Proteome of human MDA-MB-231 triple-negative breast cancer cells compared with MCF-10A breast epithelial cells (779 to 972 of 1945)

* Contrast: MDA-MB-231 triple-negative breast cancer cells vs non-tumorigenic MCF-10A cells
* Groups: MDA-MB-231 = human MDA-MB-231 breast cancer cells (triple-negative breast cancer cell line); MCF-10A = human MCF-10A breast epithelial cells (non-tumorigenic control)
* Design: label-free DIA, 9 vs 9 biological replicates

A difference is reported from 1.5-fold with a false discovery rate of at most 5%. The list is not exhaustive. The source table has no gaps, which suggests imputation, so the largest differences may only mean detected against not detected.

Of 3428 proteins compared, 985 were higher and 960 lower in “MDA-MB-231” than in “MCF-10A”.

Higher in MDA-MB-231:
* POLD2 (DNA polymerase delta subunit 2): 3.2×, 9/9 agree
* XRCC1 (DNA repair protein XRCC1): 3.2×, 9/9 agree
* TCEAL4 (Transcription elongation factor A protein-like 4): 3.2×, 9/9 agree
* UBE3C (Ubiquitin-protein ligase E3C): 3.2×, 9/9 agree
* RFC2 (Replication factor C subunit 2): 3.2×, 9/9 agree
* ADPRS (ADP-ribosylhydrolase ARH3): 3.2×, 9/9 agree
* GSS (Glutathione synthetase): 3.2×, 9/9 agree
* GRIPAP1 (GRIP1-associated protein 1): 3.2×, 9/9 agree
* ELMO2 (Engulfment and cell motility protein 2): 3.2×, 9/9 agree
* TWSG1 (Twisted gastrulation protein homolog 1): 3.1×, 8/9 agree
* FLOT1 (Flotillin-1): 3.1×, 9/9 agree
* TACC1 (Transforming acidic coiled-coil-containing protein 1): 3.1×, 9/9 agree
* PNKP (Bifunctional polynucleotide phosphatase/kinase): 3.1×, 9/9 agree
* SPAG5 (Sperm-associated antigen 5): 3.1×, 9/9 agree
* TOMM34 (Mitochondrial import receptor subunit TOM34): 3.1×, 9/9 agree
* HLA-C (HLA class I histocompatibility antigen, C alpha chain): 3.1×, 9/9 agree
* ARHGAP21 (Rho GTPase-activating protein 21): 3.1×, 8/9 agree
* BIN3 (Bridging integrator 3): 3.1×, 9/9 agree
* AMPD2 (AMP deaminase 2): 3×, 9/9 agree
* CPNE1 (Copine-1): 3×, 9/9 agree
* CPD (Carboxypeptidase D): 3×, 9/9 agree
* ERCC6L (DNA excision repair protein ERCC-6-like): 3×, 9/9 agree
* LOXL2 (Lysyl oxidase homolog 2): 3×, 9/9 agree
* PACS1 (Phosphofurin acidic cluster sorting protein 1): 3×, 9/9 agree
* CLIC1 (Chloride intracellular channel protein 1): 3×, 9/9 agree
* EDF1 (Endothelial differentiation-related factor 1): 3×, 9/9 agree
* VAMP7 (Vesicle-associated membrane protein 7): 3×, 9/9 agree
* VIM (Vimentin): 3×, 9/9 agree
* SMS (Spermine synthase): 3×, 9/9 agree
* RAB8B (Ras-related protein Rab-8B): 3×, 9/9 agree
* BAG6 (Large proline-rich protein BAG6): 3×, 9/9 agree
* NT5C2 (Cytosolic purine 5'-nucleotidase): 2.9×, 9/9 agree
* ROR1 (Inactive tyrosine-protein kinase transmembrane receptor ROR1): 2.9×, 9/9 agree
* HAT1 (Histone acetyltransferase type B catalytic subunit): 2.9×, 9/9 agree
* NUF2 (Kinetochore protein Nuf2): 2.9×, 9/9 agree
* DDX20 (Probable ATP-dependent RNA helicase DDX20): 2.9×, 8/9 agree
* PKN1 (Serine/threonine-protein kinase N1): 2.9×, 9/9 agree
* SMTN (Smoothelin): 2.9×, 7/9 agree
* TSPYL5 (Testis-specific Y-encoded-like protein 5): 2.9×, 8/9 agree
* STMN1 (Stathmin): 2.9×, 9/9 agree
* USP24 (Ubiquitin carboxyl-terminal hydrolase 24): 2.9×, 9/9 agree
* DOCK7 (Dedicator of cytokinesis protein 7): 2.9×, 9/9 agree
* XPO5 (Exportin-5): 2.9×, 9/9 agree
* CZIB (CXXC motif containing zinc binding protein): 2.9×, 9/9 agree
* SMC4 (Structural maintenance of chromosomes protein 4): 2.9×, 9/9 agree
* MOB1A/MOB1B (MOB kinase activator 1A): 2.8×, 9/9 agree
* G6PD (Glucose-6-phosphate 1-dehydrogenase): 2.8×, 9/9 agree
* HLA-B (HLA class I histocompatibility antigen, B alpha chain): 2.8×, 9/9 agree
* MARCKS (Myristoylated alanine-rich C-kinase substrate): 2.8×, 9/9 agree
* PFDN4 (Prefoldin subunit 4): 2.8×, 9/9 agree
* SMC2 (Structural maintenance of chromosomes protein 2): 2.8×, 9/9 agree
* TBCB (Tubulin-folding cofactor B): 2.8×, 9/9 agree
* AIP (AH receptor-interacting protein): 2.8×, 9/9 agree
* SORT1 (Sortilin): 2.8×, 9/9 agree
* TLN1 (Talin-1): 2.8×, 9/9 agree
* GIPC1 (PDZ domain-containing protein GIPC1): 2.8×, 9/9 agree
* GMPPA (Mannose-1-phosphate guanylyltransferase regulatory subunit alpha): 2.8×, 9/9 agree
* KCTD3 (BTB/POZ domain-containing protein KCTD3): 2.8×, 8/9 agree
* RAB23 (Ras-related protein Rab-23): 2.8×, 9/9 agree
* NFATC2 (Nuclear factor of activated T-cells, cytoplasmic 2): 2.8×, 9/9 agree
* MYO6 (Unconventional myosin-VI): 2.8×, 9/9 agree
* NCS1 (Neuronal calcium sensor 1): 2.8×, 9/9 agree
* PRNP (Major prion protein): 2.8×, 9/9 agree
* NTMT1 (N-terminal Xaa-Pro-Lys N-methyltransferase 1): 2.7×, 9/9 agree
* ADAM10 (Disintegrin and metalloproteinase domain-containing protein 10): 2.7×, 9/9 agree
* DHPS (Deoxyhypusine synthase): 2.7×, 9/9 agree
* PAFAH1B3 (Platelet-activating factor acetylhydrolase IB subunit alpha1): 2.7×, 9/9 agree
* TMSB4X (Thymosin beta-4): 2.7×, 9/9 agree
* MYOF (Myoferlin): 2.7×, 9/9 agree
* SLAIN2 (SLAIN motif-containing protein 2): 2.7×, 9/9 agree
* GSDME (Gasdermin-E): 2.7×, 9/9 agree
* PCM1 (Pericentriolar material 1 protein): 2.7×, 9/9 agree
* PCYT1A (Choline-phosphate cytidylyltransferase A): 2.7×, 9/9 agree
* CUL2 (Cullin-2): 2.7×, 9/9 agree
* GAPVD1 (GTPase-activating protein and VPS9 domain-containing protein 1): 2.7×, 9/9 agree
* ACO1 (Cytoplasmic aconitate hydratase): 2.7×, 9/9 agree
* TJAP1 (Tight junction-associated protein 1): 2.7×, 9/9 agree
* PEA15 (Astrocytic phosphoprotein PEA-15): 2.7×, 9/9 agree
* PPP1CC (Serine/threonine-protein phosphatase PP1-gamma catalytic subunit): 2.7×, 9/9 agree
* MAPK14 (Mitogen-activated protein kinase 14): 2.7×, 9/9 agree
* BIN1 (Myc box-dependent-interacting protein 1): 2.7×, 9/9 agree
* MKI67 (Proliferation marker protein Ki-67): 2.7×, 9/9 agree
* SRPK1 (SRSF protein kinase 1): 2.6×, 9/9 agree
* AKT1S1 (Proline-rich AKT1 substrate 1): 2.6×, 9/9 agree
* GOLPH3 (Golgi phosphoprotein 3): 2.6×, 9/9 agree
* GSK3A (Glycogen synthase kinase-3 alpha): 2.6×, 9/9 agree
* DYNC1LI1 (Cytoplasmic dynein 1 light intermediate chain 1): 2.6×, 9/9 agree
* CYBRD1 (Plasma membrane ascorbate-dependent reductase CYBRD1): 2.6×, 9/9 agree
* RAB12 (Ras-related protein Rab-12): 2.6×, 9/9 agree
* TBC1D4 (TBC1 domain family member 4): 2.6×, 9/9 agree
* NCKAP1 (Nck-associated protein 1): 2.6×, 9/9 agree
* PAK2 (Serine/threonine-protein kinase PAK 2): 2.6×, 9/9 agree
* SCYL1 (N-terminal kinase-like protein): 2.6×, 9/9 agree
* NECAP2 (Adaptin ear-binding coat-associated protein 2): 2.6×, 9/9 agree
* KLC1 (Kinesin light chain 1): 2.6×, 9/9 agree
* FAH (Fumarylacetoacetase): 2.6×, 9/9 agree
* CAPZA2 (F-actin-capping protein subunit alpha-2): 2.6×, 9/9 agree

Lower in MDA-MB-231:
* NGDN (Neuroguidin): 3.1×, 9/9 agree
* MRPS2 (Small ribosomal subunit protein uS2m): 3.1×, 9/9 agree
* GPHN (Gephyrin): 3.1×, 9/9 agree
* PCK2 (Phosphoenolpyruvate carboxykinase [GTP], mitochondrial): 3.1×, 9/9 agree
* SFXN1 (Sideroflexin-1): 3.1×, 9/9 agree
* DDI2 (Protein DDI1 homolog 2): 3.1×, 9/9 agree
* C1orf174 (UPF0688 protein C1orf174): 3.1×, 9/9 agree
* RETSAT (All-trans-retinol 13,14-reductase): 3.1×, 9/9 agree
* LETM1 (Mitochondrial proton/calcium exchanger protein): 3×, 9/9 agree
* NOP58 (Nucleolar protein 58): 3×, 9/9 agree
* MRPL11 (Large ribosomal subunit protein uL11m): 3×, 9/9 agree
* MRPS34 (Small ribosomal subunit protein mS34): 3×, 9/9 agree
* MARCHF5 (E3 ubiquitin-protein ligase MARCHF5): 3×, 9/9 agree
* UQCC1 (Ubiquinol-cytochrome c reductase complex assembly factor 1): 3×, 9/9 agree
* MRPL24 (Large ribosomal subunit protein uL24m): 3×, 9/9 agree
* GSTT2/GSTT2B (Glutathione S-transferase theta-2): 3×, 9/9 agree
* PTK7 (Inactive tyrosine-protein kinase 7): 3×, 9/9 agree
* ATP6V0A1 (V-type proton ATPase 116 kDa subunit a 1): 3×, 9/9 agree
* UTP14A (U3 small nucleolar RNA-associated protein 14 homolog A): 3×, 9/9 agree
* TMEM192 (Transmembrane protein 192): 3×, 9/9 agree
* SLC25A20 (Mitochondrial carnitine/acylcarnitine carrier protein): 2.9×, 9/9 agree
* SLC25A11 (Mitochondrial 2-oxoglutarate/malate carrier protein): 2.9×, 9/9 agree
* MRPS16 (Small ribosomal subunit protein bS16m): 2.9×, 9/9 agree
* GOLIM4 (Golgi integral membrane protein 4): 2.9×, 9/9 agree
* TPP1 (Tripeptidyl-peptidase 1): 2.9×, 9/9 agree
* DHODH (Dihydroorotate dehydrogenase (quinone), mitochondrial): 2.9×, 9/9 agree
* COMT (Catechol O-methyltransferase): 2.9×, 9/9 agree
* ME2 (NAD-dependent malic enzyme, mitochondrial): 2.9×, 9/9 agree
* KRT7 (Keratin, type II cytoskeletal 7): 2.9×, 9/9 agree
* ALDH7A1 (Alpha-aminoadipic semialdehyde dehydrogenase): 2.9×, 9/9 agree
* SCO1 (Protein SCO1 homolog, mitochondrial): 2.8×, 9/9 agree
* MOV10 (Helicase MOV-10): 2.8×, 9/9 agree
* NOMO1 (BOS complex subunit NOMO1): 2.8×, 9/9 agree
* MRPL44 (Large ribosomal subunit protein mL44): 2.8×, 9/9 agree
* UTP6 (U3 small nucleolar RNA-associated protein 6 homolog): 2.8×, 8/9 agree
* MRPS5 (Small ribosomal subunit protein uS5m): 2.8×, 9/9 agree
* ALG5 (Dolichyl-phosphate beta-glucosyltransferase): 2.8×, 9/9 agree
* CS (Citrate synthase, mitochondrial): 2.8×, 9/9 agree
* PRKRA (Interferon-inducible double-stranded RNA-dependent protein kinase activator A): 2.8×, 9/9 agree
* DSG2 (Desmoglein-2): 2.8×, 9/9 agree
* MDH2 (Malate dehydrogenase, mitochondrial): 2.8×, 9/9 agree
* SDHB (Succinate dehydrogenase [ubiquinone] iron-sulfur subunit, mitochondrial): 2.8×, 9/9 agree
* GATD3 (Glutamine amidotransferase-like class 1 domain-containing protein 3, mitochondrial): 2.8×, 9/9 agree
* MRPS23 (Small ribosomal subunit protein mS23): 2.8×, 9/9 agree
* GHITM (Growth hormone-inducible transmembrane protein): 2.8×, 9/9 agree
* CD109 (CD109 antigen): 2.8×, 9/9 agree
* RNPEP (Aminopeptidase B): 2.8×, 9/9 agree
* NDUFS7 (NADH dehydrogenase [ubiquinone] iron-sulfur protein 7, mitochondrial): 2.8×, 9/9 agree
* PITRM1 (Presequence protease, mitochondrial): 2.8×, 9/9 agree
* SKIC2 (Superkiller complex protein 2): 2.7×, 9/9 agree
* C1QBP (Complement component 1 Q subcomponent-binding protein, mitochondrial): 2.7×, 9/9 agree
* NCLN (BOS complex subunit NCLN): 2.7×, 9/9 agree
* KPNA4 (Importin subunit alpha-3): 2.7×, 9/9 agree
* MFSD10 (Major facilitator superfamily domain-containing protein 10): 2.7×, 8/9 agree
* FCF1 (rRNA-processing protein FCF1 homolog): 2.7×, 8/9 agree
* ACADVL (Very long-chain specific acyl-CoA dehydrogenase, mitochondrial): 2.7×, 9/9 agree
* APRT (Adenine phosphoribosyltransferase): 2.7×, 9/9 agree
* SLC35A4 (SLC35A4 upstream open reading frame protein): 2.7×, 9/9 agree
* NDUFA4 (Cytochrome c oxidase subunit NDUFA4): 2.7×, 9/9 agree
* SLC25A1 (Tricarboxylate transport protein, mitochondrial): 2.7×, 9/9 agree
* PDHX (Pyruvate dehydrogenase protein X component, mitochondrial): 2.7×, 9/9 agree
* MCCC2 (Methylcrotonoyl-CoA carboxylase beta chain, mitochondrial): 2.7×, 9/9 agree
* P4HA2 (Prolyl 4-hydroxylase subunit alpha-2): 2.7×, 9/9 agree
* PPIB (Peptidyl-prolyl cis-trans isomerase B): 2.7×, 9/9 agree
* NOL6 (Nucleolar protein 6): 2.7×, 9/9 agree
* MOGS (Mannosyl-oligosaccharide glucosidase): 2.7×, 9/9 agree
* FDPS (Farnesyl pyrophosphate synthase): 2.7×, 9/9 agree
* PPA2 (Inorganic pyrophosphatase 2, mitochondrial): 2.7×, 9/9 agree
* RBM28 (RNA-binding protein 28): 2.7×, 9/9 agree
* PYM1 (Partner of Y14 and mago): 2.7×, 9/9 agree
* GYS1 (Glycogen [starch] synthase, muscle): 2.7×, 7/9 agree
* ACOT13 (Acyl-coenzyme A thioesterase 13): 2.7×, 9/9 agree
* CD99 (CD99 antigen): 2.7×, 9/9 agree
* DHCR7 (7-dehydrocholesterol reductase): 2.7×, 9/9 agree
* ITGAV (Integrin alpha-V): 2.7×, 9/9 agree
* MRPL53 (Large ribosomal subunit protein mL53): 2.7×, 9/9 agree
* NDRG1 (Protein NDRG1): 2.7×, 9/9 agree
* SSH3 (Protein phosphatase Slingshot homolog 3): 2.6×, 9/9 agree
* IVD (Isovaleryl-CoA dehydrogenase, mitochondrial): 2.6×, 9/9 agree
* DLST (Dihydrolipoyllysine-residue succinyltransferase component of 2-oxoglutarate dehydrogenase complex, mitochondrial): 2.6×, 9/9 agree
* TACC2 (Transforming acidic coiled-coil-containing protein 2): 2.6×, 9/9 agree
* FBL (rRNA 2'-O-methyltransferase fibrillarin): 2.6×, 9/9 agree
* SLC25A13 (Electrogenic aspartate/glutamate antiporter SLC25A13, mitochondrial): 2.6×, 9/9 agree
* TMT1A (Thiol S-methyltransferase TMT1A): 2.6×, 9/9 agree
* SPCS3 (Signal peptidase complex subunit 3): 2.6×, 9/9 agree
* RBM34 (RNA-binding protein 34): 2.6×, 9/9 agree
* COX7C (Cytochrome c oxidase subunit 7C, mitochondrial): 2.6×, 9/9 agree
* NCL (Nucleolin): 2.6×, 9/9 agree
* SUN2 (SUN domain-containing protein 2): 2.6×, 9/9 agree
* MRPL58 (Large ribosomal subunit protein mL62): 2.6×, 9/9 agree
* SEC11A (Signal peptidase complex catalytic subunit SEC11A): 2.6×, 9/9 agree
* KIAA1671 (Uncharacterized protein KIAA1671): 2.6×, 9/9 agree
* PDIA3 (Protein disulfide-isomerase A3): 2.6×, 9/9 agree
* OGDH (2-oxoglutarate dehydrogenase complex component E1): 2.6×, 9/9 agree
* JAGN1 (Protein jagunal homolog 1): 2.6×, 9/9 agree
* ACY1 (Aminoacylase-1): 2.5×, 9/9 agree
* BAIAP2 (BAR/IMD domain-containing adapter protein 2): 2.5×, 9/9 agree